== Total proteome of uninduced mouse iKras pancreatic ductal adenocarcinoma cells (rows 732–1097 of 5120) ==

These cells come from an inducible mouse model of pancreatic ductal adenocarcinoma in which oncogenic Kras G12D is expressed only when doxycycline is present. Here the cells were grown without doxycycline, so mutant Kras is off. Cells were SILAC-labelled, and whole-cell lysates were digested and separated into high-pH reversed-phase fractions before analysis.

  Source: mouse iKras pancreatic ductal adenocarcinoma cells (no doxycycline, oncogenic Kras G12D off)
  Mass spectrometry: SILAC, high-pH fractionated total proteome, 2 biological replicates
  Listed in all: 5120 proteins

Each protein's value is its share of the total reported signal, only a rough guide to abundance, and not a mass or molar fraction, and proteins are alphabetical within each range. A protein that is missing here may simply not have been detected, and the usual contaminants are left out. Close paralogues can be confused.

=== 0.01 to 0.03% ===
  RIKEN cDNA 2200002D01 gene (2200002D01Rik)
  RIKEN cDNA 2310061I04 gene (2310061I04Rik)
  ATP-binding cassette sub-family F member 1 (Abcf1)
  Complex I assembly factor ACAD9, mitochondrial (Acad9)
  Short-chain specific acyl-CoA dehydrogenase, mitochondrial (Acads)
  Acetyl-CoA acetyltransferase, mitochondrial (Acat1)
  Apoptotic chromatin condensation inducer in the nucleus (Acin1)
  Acyl-coenzyme A thioesterase 13 (Acot13)
  Low molecular weight phosphotyrosine protein phosphatase (Acp1)
  Long-chain-fatty-acid--CoA ligase 4 (Acsl4)
  Beta-centractin (Actr1b)
  Alpha-adducin (Add1)
  Afadin (Afdn)
  Aminoacyl tRNA synthase complex-interacting multifunctional protein 2 (Aimp2)
  GTP:AMP phosphotransferase AK3, mitochondrial (Ak3)
  Aldo-keto reductase family 1 member C13 (Akr1c13)
  Delta-aminolevulinic acid dehydratase (Alad)
  CD166 antigen (Alcam)
  Aldehyde dehydrogenase family 16 member A1 (Aldh16a1)
  THO complex subunit 4 (Alyref/Alyref2)
  N-acetylglucosamine-6-phosphate deacetylase (Amdhd2)
  Rabankyrin-5 (Ankfy1)
  Serine/threonine-protein phosphatase 6 regulatory ankyrin repeat subunit A (Ankrd28)
  Acidic leucine-rich nuclear phosphoprotein 32 family member B (Anp32b)
  AP-1 complex subunit gamma-1 (Ap1g1)
  AP-2 complex subunit alpha-1 (Ap2a1)
  AP-2 complex subunit mu (Ap2m1)
  AP-3 complex subunit delta-1 (Ap3d1)
  ADP-ribosylation factor 5 (Arf5)
  Arfaptin-1 (Arfip1)
  Rho guanine nucleotide exchange factor 2 (Arhgef2)
  ADP-ribosylation factor-like protein 3 (Arl3)
  Actin-related protein 2/3 complex subunit 3 (Arpc3)
  Plasma membrane calcium-transporting ATPase 1 (Atp2b1)
  ATP synthase F(1) complex subunit delta, mitochondrial (Atp5f1d)
  ATP synthase peripheral stalk subunit F6, mitochondrial (Atp5pf)
  V-type proton ATPase subunit C 1 (Atp6v1c1)
  Large proline-rich protein BAG6 (Bag6)
  Barrier-to-autointegration factor (Banf1)
  Bcl-2-associated transcription factor 1 (Bclaf1)
  Myc box-dependent-interacting protein 1 (Bin1)
  Bleomycin hydrolase (Blmh)
  Biliverdin reductase A (Blvra)
  3'(2'),5'-bisphosphate nucleotidase 1 (Bpnt1)
  Mitotic checkpoint protein BUB3 (Bub3)
  Calcyclin-binding protein (Cacybp)
  Calpain-1 catalytic subunit (Capn1)
  Calcium-regulated heat stable protein 1 (Carhsp1)
  Caspase-8 (Casp8)
  Calpastatin (Cast)
  Chromobox protein homolog 5 (Cbx5)
  Coiled-coil domain-containing protein 22 (Ccdc22)
  Hsp90 co-chaperone Cdc37 (Cdc37)
  Serine/threonine-protein kinase MRCK beta (Cdc42bpb)
  Cyclin-dependent kinase 1 (Cdk1)
  Tumor suppressor ARF (Cdkn2a)
  Cofilin-2 (Cfl2)
  Cingulin (Cgn)
  Chromodomain-helicase-DNA-binding protein 4 (Chd4)
  Clusterin (Clu)
  CCHC-type zinc finger nucleic acid binding protein (Cnbp)
  CCR4-NOT transcription complex subunit 1 (Cnot1)
  CCR4-NOT transcription complex subunit 7 (Cnot7)
  Coatomer subunit epsilon (Cope)
  Coatomer subunit gamma-2 (Copg2)
  COP9 signalosome complex subunit 6 (Cops6)
  COP9 signalosome complex subunit 7b (Cops7b)
  Coronin-1C (Coro1c)
  Copine-1 (Cpne1)
  Copine-3 (Cpne3)
  Adapter molecule crk (Crk)
  Rootletin (Crocc)
  Tyrosine-protein kinase CSK (Csk)
  Casein kinase II subunit alpha (Csnk2a1)
  Cysteine and glycine-rich protein 2 (Csrp2)
  C-terminal-binding protein 1 (Ctbp1)
  C-terminal-binding protein 2 (Ctbp2)
  Lysosomal protective protein (Ctsa)
  Cullin-1 (Cul1)
  Cullin-2 (Cul2)
  Cullin-3 (Cul3)
  Cullin-4B (Cul4b)
  NADH-cytochrome b5 reductase 3 (Cyb5r3)
  Cytochrome c, somatic (Cycs)
  Drebrin (Dbn1)
  m7GpppX diphosphatase (Dcps)
  ATP-dependent RNA helicase DDX19A (Ddx19a)
  ATP-dependent RNA helicase DDX39A (Ddx39a)
  Probable ATP-dependent RNA helicase DDX46 (Ddx46)
  Probable ATP-dependent RNA helicase DDX6 (Ddx6)
  Protein diaphanous homolog 1 (Diaph1)
  Exosome complex exonuclease RRP44 (Dis3)
  Dihydrolipoyllysine-residue acetyltransferase component of pyruvate dehydrogenase complex, mitochondrial (Dlat)
  Dystonin (Dst)
  Cytoplasmic dynein 1 light intermediate chain 1 (Dync1li1)
  Dynein light chain 2, cytoplasmic (Dynll2)
  Dynein light chain roadblock-type 1 (Dynlrb1)
  Dynein light chain Tctex-type 1 (Dynlt1)
  Enoyl-CoA hydratase, mitochondrial (Echs1)
  Enoyl-CoA delta isomerase 1, mitochondrial (Eci1)
  Proteasome adapter and scaffold protein ECM29 (Ecpas)
  Early endosome antigen 1 (Eea1)
  EH domain-containing protein 4 (Ehd4)
  Eukaryotic translation initiation factor 2A (Eif2a)
  Eukaryotic translation initiation factor 2 subunit 2 (Eif2s2)
  Eukaryotic translation initiation factor 3 subunit G (Eif3g)
  Eukaryotic translation initiation factor 3 subunit J-B (Eif3j2/Eif3j1)
  Eukaryotic translation initiation factor 3 subunit K (Eif3k)
  Eukaryotic translation initiation factor 3 subunit M (Eif3m)
  Eukaryotic translation initiation factor 4 gamma 2 (Eif4g2)
  Eukaryotic translation initiation factor 4H (Eif4h)
  Elongin-B (Elob)
  Elongin-C (Eloc)
  Enolase-phosphatase E1 (Enoph1)
  Bifunctional epoxide hydrolase 2 (Ephx2)
  Epidermal growth factor receptor kinase substrate 8-like protein 2 (Eps8l2)
  Enhancer of rudimentary homolog (Erh)
  Electron transfer flavoprotein-ubiquinone oxidoreductase, mitochondrial (Etfdh)
  Persulfide dioxygenase ETHE1, mitochondrial (Ethe1)
  RNA-binding protein EWS (Ewsr1)
  Constitutive coactivator of PPAR-gamma-like protein 1 (FAM120A)
  FERM, ARHGEF and pleckstrin domain-containing protein 1 (Farp1)
  Mitochondrial fission 1 protein (Fis1)
  Peptidyl-prolyl cis-trans isomerase FKBP3 (Fkbp3)
  Protein flightless-1 homolog (Flii)
  Fragile X messenger ribonucleoprotein 1 (Fmr1)
  Far upstream element-binding protein 1 (Fubp1)
  Far upstream element (FUSE) binding protein 3 (Fubp3)
  Glycine amidinotransferase, mitochondrial (Gatm)
  2-amino-3-ketobutyrate coenzyme A ligase, mitochondrial (Gcat)
  Glutamate--cysteine ligase regulatory subunit (Gclm)
  ATPase GET3 (Get3)
  GDP-L-fucose synthase (Gfus)
  Lactoylglutathione lyase (Glo1)
  Glyoxalase domain-containing protein 4 (Glod4)
  Glutaminase kidney isoform, mitochondrial (Gls)
  Guanine nucleotide-binding protein G(s) subunit alpha isoforms short (Gnas)
  GrpE protein homolog 1, mitochondrial (Grpel1)
  Trifunctional enzyme subunit beta, mitochondrial (Hadhb)
  Hexokinase-2 (Hk2)
  High mobility group protein B2 (Hmgb2)
  Hydroxymethylglutaryl-CoA synthase, cytoplasmic (Hmgcs1)
  Heterogeneous nuclear ribonucleoprotein L-like (Hnrnpll)
  Heterogeneous nuclear ribonucleoprotein Q (Hnrnpr)
  Heat shock 70 kDa protein 1A (Hspa1a)
  Basement membrane-specific heparan sulfate proteoglycan core protein (Hspg2)
  Isocitrate dehydrogenase (Idh3b)
  Isocitrate dehydrogenase [NAD] subunit gamma 1, mitochondrial (Idh3g)
  Interleukin-1 receptor antagonist protein (Il1rn)
  Inosine-5'-monophosphate dehydrogenase 2 (Impdh2)
  Inverted formin-2 (Inf2)
  Importin-9 (Ipo9)
  Inosine triphosphate pyrophosphatase (Itpa)
  Kinesin light chain 1 (Klc1)
  Importin subunit alpha-1 (Kpna2)
  Importin subunit alpha-4 (Kpna3)
  Laminin subunit beta-1 (Lamb1)
  Lysosome-associated membrane glycoprotein 1 (Lamp1)
  Galectin-3-binding protein (Lgals3bp)
  Protein lin-7 homolog C (Lin7c)
  Leucine-rich repeat flightless-interacting protein 1 (Lrrfip1)
  U6 snRNA-associated Sm-like protein LSm2 (Lsm2)
  Putative RNA-binding protein Luc7-like 2 (Luc7l2)
  Latexin (Lxn)
  Acyl-protein thioesterase 2 (Lypla2)
  Microtubule-actin cross-linking factor 1, isoforms 1/2/3/4 (Macf1)
  Core histone macro-H2A.1 (Macroh2a1)
  Amine oxidase [flavin-containing] A (Maoa)
  Microtubule-associated protein 1B (Map1b)
  Dual specificity mitogen-activated protein kinase kinase 1 (Map2k1)
  Mitogen-activated protein kinase kinase kinase 4 (Map3k4)
  Microtubule-associated protein 4 (Map4)
  Mitogen-activated protein kinase 14 (Mapk14)
  Methionine--tRNA ligase, cytoplasmic (Mars1)
  S-adenosylmethionine synthase isoform type-2 (Mat2a)
  Protein MEMO1 (Memo1)
  Methionine aminopeptidase 1 (Metap1)
  55 kDa erythrocyte membrane protein (Mpp1)
  Myosin phosphatase Rho-interacting protein (Mprip)
  Large ribosomal subunit protein uL13m (Mrpl13)
  DNA mismatch repair protein Msh2 (Msh2)
  Mesothelin (Msln)
  Cytochrome c oxidase subunit 2 (Mtco2)
  Bifunctional methylenetetrahydrofolate dehydrogenase/cyclohydrolase, mitochondrial (Mthfd2)
  Exosome RNA helicase MTR4 (Mtrex)
  Myosin light chain 1/3, skeletal muscle isoform (Myl1/Myl3)
  Unconventional myosin-Id (Myo1d)
  N-alpha-acetyltransferase 50 (Naa50)
  NEDD8-activating enzyme E1 regulatory subunit (Nae1)
  Nucleosome assembly protein 1-like 4 (Nap1l4)
  Nuclear autoantigenic sperm protein (Nasp)
  Nck-associated protein 1 (Nckap1)
  NADH-ubiquinone oxidoreductase 75 kDa subunit, mitochondrial (Ndufs1)
  NADH dehydrogenase [ubiquinone] flavoprotein 1, mitochondrial (Ndufv1)
  Ubiquitin-like protein NEDD8 (Nedd8)
  Nuclear factor NF-kappa-B p100 subunit (Nfkb2)
  Protein Niban 1 (Niban1)
  Neurolysin, mitochondrial (Nln)
  Nucleolar protein 56 (Nop56)
  Nucleolar protein 58 (Nop58)
  Neurogenic locus notch homolog protein 2 (Notch2)
  Neuronal pentraxin-1 (Nptx1)
  Sterol-4-alpha-carboxylate 3-dehydrogenase, decarboxylating (Nsdhl)
  NSFL1 cofactor p47 (Nsfl1c)
  RNA cytosine C(5)-methyltransferase NSUN2 (Nsun2)
  5'(3')-deoxyribonucleotidase, cytosolic type (Nt5c)
  NudC domain-containing protein 1 (Nudcd1)
  Nuclear pore complex protein Nup133 (Nup133)
  Nuclear transport factor 2 (Nutf2)
  UDP-N-acetylglucosamine--peptide N-acetylglucosaminyltransferase 110 kDa subunit (Ogt)
  Protein-arginine deiminase type-2 (Padi2)
  Bifunctional 3'-phosphoadenosine 5'-phosphosulfate synthase 1 (Papss1)
  Poly [ADP-ribose] polymerase 1 (Parp1)
  Prenylcysteine oxidase 1 (Pcyox1)
  28 kDa heat- and acid-stable phosphoprotein (Pdap1)
  Pyruvate dehydrogenase E1 component subunit alpha, somatic form, mitochondrial (Pdha1)
  Prefoldin subunit 4 (Pfdn4)
  Phosphoglucomutase-1 (Pgm1)
  Phosphatidylinositol transfer protein alpha isoform (Pitpna)
  Cytosolic phospholipase A2 (Pla2g4a)
  Phospholipase A-2-activating protein (Plaa)
  Pleckstrin homology domain-containing family A member 4 (Plekha4)
  Plexin-B2 (Plxnb2)
  Mitochondrial-processing peptidase subunit beta (Pmpcb)
  Purine nucleoside phosphorylase (Pnp)
  DNA-directed RNA polymerase II subunit RPB1 (Polr2a)
  Peptidyl-prolyl cis-trans isomerase B (Ppib)
  Periplakin (Ppl)
  Serine/threonine-protein phosphatase PP1-beta catalytic subunit (Ppp1cb)
  Protein phosphatase 1 regulatory subunit 12A (Ppp1r12a)
  Protein phosphatase 1 regulatory subunit 14B (Ppp1r14b)
  Protein phosphatase 1 regulatory subunit 7 (Ppp1r7)
  Serine/threonine-protein phosphatase 2A 55 kDa regulatory subunit B alpha isoform (Ppp2r2a)
  Serine/threonine-protein phosphatase 2A 56 kDa regulatory subunit (Ppp2r5d)
  Serine/threonine-protein phosphatase 4 catalytic subunit (Ppp4c)
  Glucosidase 2 subunit beta (Prkcsh)
  Pre-mRNA-processing factor 6 (Prpf6)
  Exopolyphosphatase PRUNE1 (Prune1)
  Proteasome subunit beta type-7 (Psmb7)
  26S proteasome non-ATPase regulatory subunit 14 (Psmd14)
  Tyrosine-protein phosphatase non-receptor type 23 (Ptpn23)
  Peptidyl-tRNA hydrolase 2, mitochondrial (Ptrh2)
  Ras-related protein Rab-14 (Rab14)
  Ras-related protein Rab-2A (Rab2a)
  Ras-related protein Rab-5C (Rab5c)
  Ras-related protein Rab-7a (Rab7a)
  Ras-related C3 botulinum toxin substrate 1 (Rac1/Rac3/Rac2)
  UV excision repair protein RAD23 homolog B (Rad23b)
  Ankycorbin (Rai14)
  Ras-related protein Rap-1b (Rap1b)
  Rap1 GTPase-GDP dissociation stimulator 1 (Rap1gds1)
  Histone-binding protein RBBP7 (Rbbp7)
  RNA-binding protein 14 (Rbm14)
  RNA-binding protein 25 (Rbm25)
  RNA-binding protein 39 (Rbm39)
  Regulator of chromosome condensation (Rcc1)
  Radixin (Rdx)
  Aminopeptidase B (Rnpep)
  Rho-associated protein kinase 2 (Rock2)
  Large ribosomal subunit protein eL24 (Rpl24)
  Large ribosomal subunit protein uL24 (Rpl26)
  Large ribosomal subunit protein eL31 (Rpl31)
  Large ribosomal subunit protein eL34 (Rpl34)
  Large ribosomal subunit protein uL29 (Rpl35)
  Large ribosomal subunit protein eL33 (Rpl35a)
  Large ribosomal subunit protein eL36 (Rpl36)
  Dolichyl-diphosphooligosaccharide--protein glycosyltransferase subunit 1 (Rpn1)
  Small ribosomal subunit protein eS27 (Rps27)
  Small ribosomal subunit protein uS14 (Rps29)
  Ribosomal protein S6 kinase alpha-3 (Rps6ka3)
  Ribosome-binding protein 1 (Rrbp1)
  Ribonucleoside-diphosphate reductase large subunit (Rrm1)
  Ras suppressor protein 1 (Rsu1)
  Reticulon-4 (Rtn4)
  Protein S100-A1 (S100a1)
  Small COPII coat GTPase SAR1A (Sar1a)
  SAP domain-containing ribonucleoprotein (Sarnp)
  Sec1 family domain-containing protein 1 (Scfd1)
  Sterol carrier protein 2 (Scp2)
  Retinoid-inducible serine carboxypeptidase (Scpep1)
  Secernin-2 (Scrn2)
  Protein transport protein Sec23A (Sec23a)
  SEC23-interacting protein (Sec23ip)
  SEC24 homolog C, COPII coat complex component (Sec24c)
  Splicing factor 3A subunit 1 (Sf3a1)
  Splicing factor 3B subunit 2 (Sf3b2)
  Small glutamine-rich tetratricopeptide repeat-containing protein alpha (Sgta)
  Endophilin-A2 (Sh3gl1)
  Endophilin-B1 (Sh3glb1)
  Superkiller complex protein 8 (Skic8)
  S-phase kinase-associated protein 1 (Skp1)
  STE20-like serine/threonine-protein kinase (Slk)
  SWI/SNF complex subunit SMARCC1 (Smarcc1)
  Structural maintenance of chromosomes protein 1A (Smc1a)
  WD40 repeat-containing protein SMU1 (Smu1)
  U1 small nuclear ribonucleoprotein 70 kDa (Snrnp70)
  Small nuclear ribonucleoprotein-associated protein B (Snrpb/Snrpn)
  Small nuclear ribonucleoprotein Sm D2 (Snrpd2)
  Small nuclear ribonucleoprotein G (Snrpg)
  NHP2-like protein 1 (Snu13)
  Sorting nexin-2 (Snx2)
  Sorting nexin-3 (Snx3)
  Sorting nexin-5 (Snx5)
  Sorting nexin-6 (Snx6)
  Sorbin and SH3 domain-containing protein 2 (Sorbs2)
  Cytospin-B (Specc1)
  Sulfide:quinone oxidoreductase, mitochondrial (Sqor)
  Sorcin (Sri)
  Signal recognition particle subunit SRP54 (Srp54)
  Signal recognition particle subunit SRP68 (Srp68)
  Signal recognition particle subunit SRP72 (Srp72)
  Serine/arginine repetitive matrix protein 2 (Srrm2)
  Serrate RNA effector molecule homolog (Srrt)
  Serine/arginine-rich splicing factor 2 (Srsf2)
  Serine/arginine-rich splicing factor 3 (Srsf3)
  Serine/arginine-rich splicing factor 5 (Srsf5)
  Serine/arginine-rich splicing factor 6 (Srsf6)
  Serine/arginine-rich splicing factor 7 (Srsf7)
  FACT complex subunit SSRP1 (Ssrp1)
  START domain-containing protein 10 (Stard10)
  Serine/threonine-protein kinase 24 (Stk24)
  Stomatin-like protein 2, mitochondrial (Stoml2)
  Syntaxin-binding protein 2 (Stxbp2)
  Succinate--CoA ligase [ADP-forming] subunit beta, mitochondrial (Sucla2)
  Succinate--CoA ligase [ADP/GDP-forming] subunit alpha, mitochondrial (Suclg1)
  Succinate--CoA ligase [GDP-forming] subunit beta, mitochondrial (Suclg2)
  Protein SGT1 homolog (Sugt1)
  Small ubiquitin-related modifier 2 (Sumo2)
  FACT complex subunit SPT16 (Supt16h)
  Transcription elongation factor SPT5 (Supt5h)
  Tubulin-specific chaperone D (Tbcd)
  F-box-like/WD repeat-containing protein TBL1X (Tbl1x)
  Transcription elongation regulator 1 (Tcerg1)
  Protein-glutamine gamma-glutamyltransferase 2 (Tgm2)
  Mitochondrial import inner membrane translocase subunit TIM44 (Timm44)
  Mitochondrial import inner membrane translocase subunit Tim8 A (Timm8a1)
  Heat shock protein 75 kDa, mitochondrial (Trap1)
  E3 ubiquitin/ISG15 ligase TRIM25 (Trim25)
  Translin (Tsn)
  Tubulin beta-4A chain (Tubb4a)
  Thioredoxin, mitochondrial (Txn2)
  Thioredoxin domain-containing protein 5 (Txndc5)
  Splicing factor U2AF 35 kDa subunit (U2af1)
  NEDD8-activating enzyme E1 catalytic subunit (Uba3)
  Ubiquitin-like modifier-activating enzyme 6 (Uba6)
  Ubiquitin-conjugating enzyme E2 variant 2 (Ube2v2)
  E3 ubiquitin-protein ligase UBR4 (Ubr4)
  Ubiquitin carboxyl-terminal hydrolase isozyme L1 (Uchl1)
  Ubiquitin carboxyl-terminal hydrolase isozyme L3 (Uchl3/Uchl4)
  Ubiquitin carboxyl-terminal hydrolase isozyme L5 (Uchl5)
  UTP--glucose-1-phosphate uridylyltransferase (Ugp2)
  Nucleolar pre-ribosomal-associated protein 1 (Urb1)
  Ubiquitin carboxyl-terminal hydrolase 7 (Usp7)
  Vasodilator-stimulated phosphoprotein (Vasp)
  Prefoldin subunit 3 (Vbp1)
  Villin-1 (Vil1)
  Villin-like protein (Vill)
  Vacuolar protein sorting-associated protein 26A (Vps26a)
  Vacuolar protein sorting-associated protein 29 (Vps29)
  Vacuolar protein sorting-associated protein 4B (Vps4b)
  von Willebrand factor A domain-containing protein 5A (Vwa5a)
  Exportin-5 (Xpo5)
  X-ray repair cross-complementing protein 5 (Xrcc5)
  5'-3' exoribonuclease 2 (Xrn2)
  Tyrosine--tRNA ligase, cytoplasmic (Yars1)
  Zyxin (Zyx)